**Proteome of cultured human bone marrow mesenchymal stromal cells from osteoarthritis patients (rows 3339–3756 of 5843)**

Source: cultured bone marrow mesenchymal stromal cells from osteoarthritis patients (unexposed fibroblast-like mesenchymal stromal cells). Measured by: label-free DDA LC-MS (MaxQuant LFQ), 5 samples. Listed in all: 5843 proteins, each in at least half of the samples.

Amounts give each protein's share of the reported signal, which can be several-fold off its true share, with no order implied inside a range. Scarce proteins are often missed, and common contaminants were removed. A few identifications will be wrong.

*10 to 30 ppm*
gene	description
AARSD1	Alanyl-tRNA editing protein Aarsd1
ABAT	4-aminobutyrate aminotransferase, mitochondrial
ABCC4	ATP-binding cassette sub-family C member 4
ABHD11	sn-1-specific diacylglycerol lipase ABHD11
ACOX2	Peroxisomal acyl-coenzyme A oxidase 2
ADARB1	Double-stranded RNA-specific editase 1
ADNP	Activity-dependent neuroprotector homeobox protein
AKAP13	A-kinase anchor protein 13
AKR1C2	Aldo-keto reductase family 1 member C2
AKT2	RAC-beta serine/threonine-protein kinase
ALG9	Alpha-1,2-mannosyltransferase ALG9
ANAPC5	Anaphase-promoting complex subunit 5
ANAPC7	Anaphase-promoting complex subunit 7
ANKRD44	Serine/threonine-protein phosphatase 6 regulatory ankyrin repeat subunit B
AP1S1	AP-1 complex subunit sigma-1A
ARAF	Serine/threonine-protein kinase A-Raf
ARFGEF2	Brefeldin A-inhibited guanine nucleotide-exchange protein 2
ARMH3	Armadillo-like helical domain-containing protein 3
ATG16L1	Autophagy-related protein 16-1
ATG4B	Cysteine protease ATG4B
ATP2C1	Calcium-transporting ATPase type 2C member 1
B3GLCT	Beta-1,3-glucosyltransferase
B4GALT1	Beta-1,4-galactosyltransferase 1
BAG5	BAG family molecular chaperone regulator 5
BAZ1B	Tyrosine-protein kinase BAZ1B
BORCS5	BLOC-1-related complex subunit 5
BORCS6	BLOC-1-related complex subunit 6
BYSL	Bystin
CALB2	Calretinin
CAMSAP2	Calmodulin-regulated spectrin-associated protein 2
CARMIL1	F-actin-uncapping protein LRRC16A
CASP4	Caspase-4
CD9	CD9 antigen
CD99L2	CD99 antigen-like protein 2
CDKN2AIPNL	CDKN2AIP N-terminal-like protein
CEP41	Centrosomal protein of 41 kDa
CEPT1	Choline/ethanolaminephosphotransferase 1
CFAP20	Cilia- and flagella-associated protein 20
CIP2A	Protein CIP2A
CLN5	Bis(monoacylglycero)phosphate synthase CLN5
CLPB	Mitochondrial disaggregase
CNOT3	CCR4-NOT transcription complex subunit 3
COA6	Cytochrome c oxidase assembly factor 6 homolog
COMMD10	COMM domain-containing protein 10
COMMD6	COMM domain-containing protein 6
CREB1/CREM	Cyclic AMP-responsive element-binding protein 1
CSTF2T	Cleavage stimulation factor subunit 2 tau variant
CTH	Cystathionine gamma-lyase
CUX1	Protein CASP
CYB5R2	NADH-cytochrome b5 reductase 2
CYP2U1	Cytochrome P450 2U1
DCAF7	DDB1- and CUL4-associated factor 7
DCLK1	Serine/threonine-protein kinase DCLK1
DEPTOR	DEP domain-containing mTOR-interacting protein
DGLUCY	D-glutamate cyclase, mitochondrial
DHRS1	Dehydrogenase/reductase SDR family member 1
DHX32	Putative pre-mRNA-splicing factor ATP-dependent RNA helicase DHX32
DNAJC21	DnaJ homolog subfamily C member 21
DNMBP	Dynamin-binding protein
DPCD	Protein DPCD
EEFSEC	Selenocysteine-specific elongation factor
EGLN1	Egl nine homolog 1
EIF2AK4	eIF-2-alpha kinase GCN2
EXD2	Exonuclease 3'-5' domain-containing protein 2
FAF1	FAS-associated factor 1
FAM50A	Protein FAM50A
FAM91A1	Protein FAM91A1
FAT1	Protocadherin Fat 1
FKBP14	Peptidyl-prolyl cis-trans isomerase FKBP14
FLAD1	FAD synthase
FNBP1	Formin-binding protein 1
FOXK1	Forkhead box protein K1
GALT	Galactose-1-phosphate uridylyltransferase
GBP2	Guanylate-binding protein 2
GET1	Guided entry of tail-anchored proteins factor 1
GIT1	ARF GTPase-activating protein GIT1
GLT8D1	Glycosyltransferase 8 domain-containing protein 1
GNAI3	Guanine nucleotide-binding protein G(i) subunit alpha-3
GOLGA1	Golgin subfamily A member 1
GPX4	Phospholipid hydroperoxide glutathione peroxidase GPX4
GRWD1	Glutamate-rich WD repeat-containing protein 1
GTF2F1	General transcription factor IIF subunit 1
HAPLN1	Hyaluronan and proteoglycan link protein 1
HIF1AN	Hypoxia-inducible factor 1-alpha inhibitor
HIKESHI	Protein Hikeshi
HINT3	Adenosine 5'-monophosphoramidase HINT3
HMGB3	High mobility group protein B3
HTRA2	Serine protease HTRA2, mitochondrial
IGF2BP1	Insulin-like growth factor 2 mRNA-binding protein 1
IK	Protein Red
IKBKB	Inhibitor of nuclear factor kappa-B kinase subunit beta
INPP1	Inositol polyphosphate 1-phosphatase
INTS1	Integrator complex subunit 1
INTS8	Integrator complex subunit 8
ITCH	E3 ubiquitin-protein ligase Itchy homolog
KIF13B	Kinesin-like protein KIF13B
KIF3A	Kinesin-like protein KIF3A
KIF3B	Kinesin-like protein KIF3B
KLHL6	Kelch-like protein 6
LAMTOR4	Ragulator complex protein LAMTOR4
LARP4	La-related protein 4
LARP4B	La-related protein 4B
LDAF1	Lipid droplet assembly factor 1
LDAH	Lipid droplet-associated hydrolase
LIG3	DNA ligase 3
LPGAT1	Acyl-CoA:lysophosphatidylglycerol acyltransferase 1
LRCH3	DISP complex protein LRCH3
LRP10	Low-density lipoprotein receptor-related protein 10
LSM5	U6 snRNA-associated Sm-like protein LSm5
LSM8	U6 snRNA-associated Sm-like protein LSm8
MAGED1	Melanoma-associated antigen D1
MAN1A1	Mannosyl-oligosaccharide 1,2-alpha-mannosidase IA
MAN2A1	Alpha-mannosidase 2
MECR	Enoyl-[acyl-carrier-protein] reductase, mitochondrial
MELK	Maternal embryonic leucine zipper kinase
MICU2	Calcium uptake protein 2, mitochondrial
MIOS	GATOR2 complex protein MIOS
MOSPD2	Motile sperm domain-containing protein 2
MRPL13	Large ribosomal subunit protein uL13m
MRPL14	Large ribosomal subunit protein uL14m
MRPL19	Large ribosomal subunit protein bL19m
MRPL4	Large ribosomal subunit protein uL4m
MRPL50	Large ribosomal subunit protein mL50
MRPS10	Small ribosomal subunit protein uS10m
MRPS14	Small ribosomal subunit protein uS14m
MRPS16	Small ribosomal subunit protein bS16m
MRPS25	Small ribosomal subunit protein mS25
MTFR1L	Mitochondrial fission regulator 1-like
NAA35	N-alpha-acetyltransferase 35, NatC auxiliary subunit
NCOA7	Nuclear receptor coactivator 7
NCS1	Neuronal calcium sensor 1
NDUFB3	NADH dehydrogenase [ubiquinone] 1 beta subcomplex subunit 3
NEDD4	E3 ubiquitin-protein ligase NEDD4
NEU1	Sialidase-1
NFIC	Nuclear factor 1 C-type
NIFK	MKI67 FHA domain-interacting nucleolar phosphoprotein
NMD3	60S ribosomal export protein NMD3
NMNAT1	Nicotinamide/nicotinic acid mononucleotide adenylyltransferase 1
NOC3L	Nucleolar complex protein 3 homolog
NUB1	NEDD8 ultimate buster 1
NUDCD1	NudC domain-containing protein 1
OGFR	Opioid growth factor receptor
OTUD4	OTU domain-containing protein 4
PARP14	Protein mono-ADP-ribosyltransferase PARP14
PCBD1	Pterin-4-alpha-carbinolamine dehydratase
PCID2	PCI domain-containing protein 2
PDE4DIP	Myomegalin
PEX5	Peroxisomal targeting signal 1 receptor
PITHD1	PITH domain-containing protein 1
PLCD3	1-phosphatidylinositol 4,5-bisphosphate phosphodiesterase delta-3
PLIN2	Perilipin-2
PLSCR3	Phospholipid scramblase 3
PNKP	Bifunctional polynucleotide phosphatase/kinase
POGLUT2	Protein O-glucosyltransferase 2
POLD1	DNA polymerase delta catalytic subunit
POLDIP2	Polymerase delta-interacting protein 2
POP1	Ribonucleases P/MRP protein subunit POP1
PPFIBP2	Liprin-beta-2
PRP4K	Serine/threonine-protein kinase PRP4 homolog
PTBP3	Polypyrimidine tract-binding protein 3
PUDP	Pseudouridine-5'-phosphatase
PUM3	Pumilio homolog 3
QPCTL	Glutaminyl-peptide cyclotransferase-like protein
QSOX2	Sulfhydryl oxidase 2
RAB9A	Ras-related protein Rab-9A
RANBP6	Ran-binding protein 6
RASA3	Ras GTPase-activating protein 3
RBM10	RNA-binding protein 10
RBM27	RNA-binding protein 27
REEP4	Receptor expression-enhancing protein 4
RHBDF1	Inactive rhomboid protein 1
RND3	Rho-related GTP-binding protein RhoE
RNF14	E3 ubiquitin-protein ligase RNF14
RPAP3	RNA polymerase II-associated protein 3
RRM1	Ribonucleoside-diphosphate reductase large subunit
RRM2B	Ribonucleoside-diphosphate reductase subunit M2 B
RUFY2	RUN and FYVE domain-containing protein 2
RWDD4	RWD domain-containing protein 4
SAMD4B	Protein Smaug homolog 2
SAMD9	Sterile alpha motif domain-containing protein 9
SH2D4A	SH2 domain-containing protein 4A
SIGMAR1	Sigma non-opioid intracellular receptor 1
SIRPA/SIRPB1	Tyrosine-protein phosphatase non-receptor type substrate 1
SIRT2	NAD-dependent protein deacetylase sirtuin-2
SLC25A22	Mitochondrial glutamate carrier 1
SLC27A3	Long-chain fatty acid transport protein 3
SLC35F6	Solute carrier family 35 member F6
SLIT3	Slit homolog 3 protein
SMN1	Survival motor neuron protein
SNF8	Vacuolar-sorting protein SNF8
SNRPG/SNRPGP15	Small nuclear ribonucleoprotein G
SNX33	Sorting nexin-33
SNX7	Sorting nexin-7
SRGAP1	SLIT-ROBO Rho GTPase-activating protein 1
STX2	Syntaxin-2
SUGP2	SURP and G-patch domain-containing protein 2
SZRD1	SUZ RNA-binding domain-containing
TAB1	TGF-beta-activated kinase 1 and MAP3K7-binding protein 1
TAP2	Antigen peptide transporter 2
TBRG4	FAST kinase domain-containing protein 4
TDRD3	Tudor domain-containing protein 3
THADA	tRNA (32-2'-O)-methyltransferase regulator THADA
THOC2	THO complex subunit 2
TMED3	Transmembrane emp24 domain-containing protein 3
TMEM209	Transmembrane protein 209
TMT1A	Thiol S-methyltransferase TMT1A
TRA2A	Transformer-2 protein homolog alpha
TRAM2	Translocating chain-associated membrane protein 2
TRAPPC11	Trafficking protein particle complex subunit 11
TRAPPC12	Trafficking protein particle complex subunit 12
TRAPPC6B	Trafficking protein particle complex subunit 6B
TRIM16	Tripartite motif-containing protein 16
TRIM22	E3 ubiquitin-protein ligase TRIM22
TRIM3	Tripartite motif-containing protein 3
TUBAL3	Tubulin alpha chain-like 3
TUBGCP3	Gamma-tubulin complex component 3
UBE2F	NEDD8-conjugating enzyme UBE2F
UBL4A	Ubiquitin-like protein 4A
UTP14A	U3 small nucleolar RNA-associated protein 14 homolog A
VMA22	Vacuolar ATPase assembly protein VMA22
VPS39	Vam6/Vps39-like protein
VPS8	Vacuolar protein sorting-associated protein 8 homolog
VTI1A	Vesicle transport through interaction with t-SNAREs homolog 1A
WBP11	WW domain-binding protein 11
WDR12	Ribosome biogenesis protein WDR12
WDR26	WD repeat-containing protein 26
XXYLT1	Xyloside xylosyltransferase 1
YIF1B	Protein YIF1B
YIPF3	Protein YIPF3
ZC2HC1A	Zinc finger C2HC domain-containing protein 1A
ZCCHC8	Zinc finger CCHC domain-containing protein 8
ZFP36L1	mRNA decay activator protein ZFP36L1
ZNF598	E3 ubiquitin-protein ligase ZNF598

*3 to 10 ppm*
gene	description
AATF	Protein AATF
ABCB7	Iron-sulfur clusters transporter ABCB7, mitochondrial
ABCD1	ATP-binding cassette sub-family D member 1
ABHD16A	Phosphatidylserine lipase ABHD16A
ACBD5	Acyl-CoA-binding domain-containing protein 5
AFDN	Afadin
AFG2B	ATPase family gene 2 protein homolog B
AKAP9	A-kinase anchor protein 9
AKTIP	AKT-interacting protein
APBB1IP	Amyloid beta A4 precursor protein-binding family B member 1-interacting protein
ARFGEF3	Brefeldin A-inhibited guanine nucleotide-exchange protein 3
ARHGEF12	Rho guanine nucleotide exchange factor 12
ARL8A	ADP-ribosylation factor-like protein 8A
ARVCF	Splicing regulator ARVCF
ASAP2	Arf-GAP with SH3 domain, ANK repeat and PH domain-containing protein 2
ATE1	Arginyl-tRNA--protein transferase 1
ATL2	Atlastin-2
ATP11C	Phospholipid-transporting ATPase IG
AUP1	Lipid droplet-regulating VLDL assembly factor AUP1
BAG1	BAG family molecular chaperone regulator 1
BCS1L	Mitochondrial chaperone BCS1
BLOC1S3	Biogenesis of lysosome-related organelles complex 1 subunit 3
BPHL	Serine hydrolase BPHL
CASP8	Caspase-8
CCDC25	Coiled-coil domain-containing protein 25
CD200	OX-2 membrane glycoprotein
CD82	CD82 antigen
CDKN2AIP	CDKN2A-interacting protein
CHD2	Chromodomain-helicase-DNA-binding protein 2
CIAO1	Probable cytosolic iron-sulfur protein assembly protein CIAO1
CIAO2B	Cytosolic iron-sulfur assembly component 2B
CLMP	CXADR-like membrane protein
CMC1	COX assembly mitochondrial protein homolog
COX7A2L	Cytochrome c oxidase subunit 7A2-like, mitochondrial
CRNKL1	Crooked neck-like protein 1
CST3	Cystatin-C
CTPS2	CTP synthase 2
DBR1	Lariat debranching enzyme
DCP1A	mRNA-decapping enzyme 1A
DCXR	L-xylulose reductase
DDB2	DNA damage-binding protein 2
DDHD2	Triacylglycerol hydrolase DDHD2
DDX50	ATP-dependent RNA helicase DDX50
DECR2	Peroxisomal 2,4-dienoyl-CoA reductase [(3E)-enoyl-CoA-producing]
DOCK9	Dedicator of cytokinesis protein 9
DPYSL4	Dihydropyrimidinase-related protein 4
DSC2	Desmocollin-2
DSE	Dermatan-sulfate epimerase
EARS2	Nondiscriminating glutamyl-tRNA synthetase EARS2, mitochondrial
EFNB1	Ephrin-B1
EIPR1	EARP and GARP complex-interacting protein 1
EMC10	ER membrane protein complex subunit 10
EMILIN1	EMILIN-1
EOGT	EGF domain-specific O-linked N-acetylglucosamine transferase
EXOSC6	Exosome complex component MTR3
FADD	FAS-associated death domain protein
FBLL1	RNA 2'-O-methyltransferase FBLL1
FEN1	Flap endonuclease 1
FER	Tyrosine-protein kinase Fer
GCDH	Glutaryl-CoA dehydrogenase, mitochondrial
GHDC	GH3 domain-containing protein
GLT8D2	Glycosyltransferase 8 domain-containing protein 2
GOLGA7	Golgin subfamily A member 7
GPHN	Gephyrin
GSK3A	Glycogen synthase kinase-3 alpha
GTF2A1	Transcription initiation factor IIA subunit 1
HDAC6	Protein deacetylase HDAC6
HNRNPLL	Heterogeneous nuclear ribonucleoprotein L-like
HOMER3	Homer protein homolog 3
HSPA14	Heat shock 70 kDa protein 14
IFITM2	Interferon-induced transmembrane protein 2
IQSEC1	IQ motif and SEC7 domain-containing protein 1
IRF2BPL	Probable E3 ubiquitin-protein ligase IRF2BPL
ISOC1	Isochorismatase domain-containing protein 1
ITGB2	Integrin beta-2
ITM2B	Integral membrane protein 2B
JAM3	Junctional adhesion molecule C
JUP	Junction plakoglobin
KIAA1671	Uncharacterized protein KIAA1671
KIAA2013	Uncharacterized protein KIAA2013
KIF13A	Kinesin-like protein KIF13A
KIF1B	Kinesin-like protein KIF1B
LAMA2	Laminin subunit alpha-2
LARP7	La-related protein 7
LEPR	Leptin receptor
LMAN2L	VIP36-like protein
LSM1	U6 snRNA-associated Sm-like protein LSm1
LSM12	Protein LSM12
LSM7	U6 snRNA-associated Sm-like protein LSm7
MAN1B1	Endoplasmic reticulum mannosyl-oligosaccharide 1,2-alpha-mannosidase
MAPRE2	Microtubule-associated protein RP/EB family member 2
MBD2	Methyl-CpG-binding domain protein 2
METTL26	Methyltransferase-like 26
MGAT1	Alpha-1,3-mannosyl-glycoprotein 2-beta-N-acetylglucosaminyltransferase
MICOS10	MICOS complex subunit MIC10
MINDY3	Ubiquitin carboxyl-terminal hydrolase MINDY-3
MRPL21	Large ribosomal subunit protein bL21m
MRPL40	Large ribosomal subunit protein mL40
MRPS15	Small ribosomal subunit protein uS15m
MRPS17	Small ribosomal subunit protein uS17m
MTMR1	Phosphatidylinositol-3-phosphate phosphatase MTMR1
MTMR2	Phosphatidylinositol-3,5-bisphosphate 3-phosphatase MTMR2
MTX3	Metaxin-3
NDUFA11	NADH dehydrogenase [ubiquinone] 1 alpha subcomplex subunit 11
NF1	Neurofibromin
NGDN	Neuroguidin
NHERF1	Na(+)/H(+) exchange regulatory cofactor NHE-RF1
NPM3	Nucleoplasmin-3
NUP43	Nucleoporin Nup43
NXF1	Nuclear RNA export factor 1
OXA1L	Mitochondrial inner membrane protein OXA1L
PDF	Peptide deformylase, mitochondrial
PEX3	Peroxisomal biogenesis factor 3
PGPEP1	Pyroglutamyl-peptidase 1
PIH1D1	PIH1 domain-containing protein 1
PIP4K2C	Phosphatidylinositol 5-phosphate 4-kinase type-2 gamma
PNMA2	Paraneoplastic antigen Ma2
POLR2E	DNA-directed RNA polymerases I, II, and III subunit RPABC1
PPP1R8	Nuclear inhibitor of protein phosphatase 1
PPP2R1B	Serine/threonine-protein phosphatase 2A 65 kDa regulatory subunit A beta isoform
PREPL	Prolyl endopeptidase-like
PRKACB	cAMP-dependent protein kinase catalytic subunit beta
PSMB9	Proteasome subunit beta type-9
PTGFRN	Prostaglandin F2 receptor negative regulator
PTGS1	Prostaglandin G/H synthase 1
RAB2B	Ras-related protein Rab-2B
RABL2B/RABL2A	Rab-like protein 2B
RBM17	Splicing factor 45
RBM42	RNA-binding protein 42
RNF214	RING finger protein 214
RNF25	E3 ubiquitin-protein ligase RNF25
RPL7L1	Ribosomal protein uL30-like
RPTOR	Regulatory-associated protein of mTOR
RUFY3	Protein RUFY3
RWDD1	RWD domain-containing protein 1
SAFB2	Scaffold attachment factor B2
SAMD9L	Sterile alpha motif domain-containing protein 9-like
SARM1	NAD(+) hydrolase SARM1
SCAF8	SR-related and CTD-associated factor 8
SCARF2	Scavenger receptor class F member 2
SDHC	Succinate dehydrogenase cytochrome b560 subunit, mitochondrial
SELENOO	Protein adenylyltransferase SelO, mitochondrial
SF3A2	Splicing factor 3A subunit 2
SGPP1	Sphingosine-1-phosphate phosphatase 1
SIAE	Sialate O-acetylesterase
SMNDC1	Survival of motor neuron-related-splicing factor 30
SREK1	Splicing regulatory glutamine/lysine-rich protein 1
SSU72	RNA polymerase II subunit A C-terminal domain phosphatase SSU72
STK4	Serine/threonine-protein kinase 4
SULF1	Extracellular sulfatase Sulf-1
SUPT5H	Transcription elongation factor SPT5
SURF6	Surfeit locus protein 6
SYNJ2	Synaptojanin-2
TAF7	Transcription initiation factor TFIID subunit 7
TBC1D20	TBC1 domain family member 20
TBC1D8B	TBC1 domain family member 8B
TEP1	Telomerase protein component 1
TFCP2	Alpha-globin transcription factor CP2
TGFBRAP1	Transforming growth factor-beta receptor-associated protein 1
THTPA	Thiamine-triphosphatase
TIA1	Cytotoxic granule associated RNA binding protein TIA1
TMEM106B	Transmembrane protein 106B
TMEM115	Transmembrane protein 115
TMEM120A	Transmembrane protein 120A
TMEM165	Putative divalent cation/proton antiporter TMEM165
TMEM167A	Protein kish-A
TMEM205	Transmembrane protein 205
TP53RK	EKC/KEOPS complex subunit TP53RK
TRIM38	E3 ubiquitin-protein ligase TRIM38
TRIQK	Triple QxxK/R motif-containing protein
TRRAP	Transformation/transcription domain-associated protein
TSPAN31	Tetraspanin-31
TSR2	Pre-rRNA-processing protein TSR2 homolog
TTC13	Tetratricopeptide repeat protein 13
TTC27	Tetratricopeptide repeat protein 27
TTC28	Tetratricopeptide repeat protein 28
UBTD2	Ubiquitin domain-containing protein 2
UGCG	Ceramide glucosyltransferase
URI1	Unconventional prefoldin RPB5 interactor 1
VMA21	Vacuolar ATPase assembly integral membrane protein VMA21
WDR13	WD repeat-containing protein 13
WDR36	WD repeat-containing protein 36
WDR6	tRNA (34-2'-O)-methyltransferase regulator WDR6
ZC3H7A	Zinc finger CCCH domain-containing protein 7A
ZNF428	Zinc finger protein 428